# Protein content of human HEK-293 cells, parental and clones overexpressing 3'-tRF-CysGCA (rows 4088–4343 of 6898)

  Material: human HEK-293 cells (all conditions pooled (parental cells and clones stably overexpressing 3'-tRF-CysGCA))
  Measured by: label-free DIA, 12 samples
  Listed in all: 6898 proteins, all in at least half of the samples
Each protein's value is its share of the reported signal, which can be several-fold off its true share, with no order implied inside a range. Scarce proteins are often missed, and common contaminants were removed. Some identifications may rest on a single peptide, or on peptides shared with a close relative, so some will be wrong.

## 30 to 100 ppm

  AAK1
  AARSD1
  ADAM9
  AP1S1/AP1S2
  APLP2
  ARID4B
  ARIH2
  ATG4B
  BAG5
  BCKDK
  BCOR
  CAAP1
  CDC23
  CEP43
  COA7
  DDB2
  DHRS3
  DIAPH3
  DIMT1
  DPY19L1
  ENDOD1
  ERMP1
  ESPL1
  FANCD2
  FLYWCH2
  GNL3L
  GOLM1
  GOLPH3L
  GPX8
  GUK1
  HSD17B8
  IKBKB
  IMP4
  IPO8
  ITPRID2
  JAM3
  LEO1
  LMCD1
  MAP4K5
  MFF
  MIA2
  MRPS17
  MTARC2
  MTMR9
  MTX3
  MYO1E
  NCBP2
  NGDN
  OSBPL3
  PAAT
  PACS1
  PEX6
  PHAX
  PPP1R2
  RARS2
  SCD
  SDSL
  SELENOK
  SETD7
  SH3GLB2/SH3GLB1
  SHC1/SHC4
  SLC16A10
  SLC25A17
  SLC25A19
  SMIM20
  SNX12
  SPC24
  SVIL
  TAOK2/TAOK1
  TARBP2
  TCEAL6/TCEAL3/TCEAL5
  TMUB1
  TRMT11
  TSPAN9
  VPS13C
  VPS28
  WRAP53
  ZNF318

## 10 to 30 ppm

  ABCB10
  ABHD12
  ACADS
  ACTR1B
  AKT1S1
  ALG6
  ANAPC4
  APOE
  ARLN
  ATXN3/ATXN3L
  BAIAP2L1
  BCL7C
  BET1
  BRD7
  C12orf57
  C1orf122
  C5orf22
  CALCOCO1
  CAPN7
  CASP7
  CDS2
  CHD8
  CHTF18
  COMMD1
  CPPED1
  CTU1
  CUL9/CUL7
  CUSTOS
  DCAF11
  DENND10P1/DENND10
  DHODH
  DHX34
  DPH2
  DPP8
  DTX3
  EDRF1
  EHMT1
  ELMO2
  EPHA7
  ERAP2
  ERCC4
  ERGIC1
  ERVK3-1
  FHIP2A
  FN1
  FOCAD
  FTSJ3
  FUT8
  GAMT
  GOLGA2
  GOLGA4
  GPX4
  GRB10
  GUSB
  HACL1
  HARS2
  HOOK3
  HTATIP2
  IGF1R/INSR/INSRR
  INPP4A
  INTS4
  INTS9
  IRAK1
  ISY1
  JTB
  KBTBD11
  KIF14
  KLHL15
  L1RE1
  LAMTOR5
  LENG1
  LGALS1
  LGMN
  LONRF2
  LPCAT2
  LRATD2
  LSG1
  LZTS2
  MAP2K7
  MAP3K7
  MCL1
  MCOLN1
  MED13L
  MED18
  MED30
  MEMO1
  METTL2B
  MLLT1
  MORF4L2
  MPHOSPH8
  MRPL50
  MRPL57
  MRPS12
  MTMR14
  NDUFAF7
  NECAP1
  NOB1
  NOL7
  NOPCHAP1
  NSUN5
  NUB1
  NUDCD2
  OSTM1
  OTUD6B
  PAXBP1
  PBX2
  PHKA1
  PIK3C2A
  PLEKHM2
  POLE2
  POU2F1
  PRKAB1
  PSMG3
  PTPRF/PTPRD
  PTPRQ
  Q6ZSR9, Uncharacterized protein FLJ45252
  RAB3IP
  RAD51C
  RAD54L2
  RANBP10/RANBP9
  RBM15B/RBM15
  RIOK3
  RIOX2
  RLIG1
  RNASEH2B
  RNF123
  RRAS2
  RRP8
  RSRC2
  RYBP
  SATB2
  SBF1
  SBNO1
  SH3KBP1
  SLC1A4
  SLC33A1
  SLC39A3
  SOS2/SOS1
  SPG21
  SRBD1
  STAM2
  STK38
  STX6
  SUGP1
  SURF2
  TAF9/TAF9B
  TAOK3/TAOK1
  TBC1D9B
  TCF25
  TEFM
  TFB1M
  THOC7
  TIMM8B
  TLN2
  TMEM115
  TMEM147
  TMEM30B/TMEM30A
  TRAPPC12
  TRIP6
  TUBA3C/TUBA3E/TUBA1A/…
  TUBGCP3
  UPF2
  VAMP2
  VEZT
  VPS72
  WASHC3
  WDFY3
  WDR54
  WWC3
  YAF2
  YAP1
  ZBTB21
  ZC3H7A
  ZMYM3
  ZNF280C
  ZNF460
  ZNF787
  ZNHIT2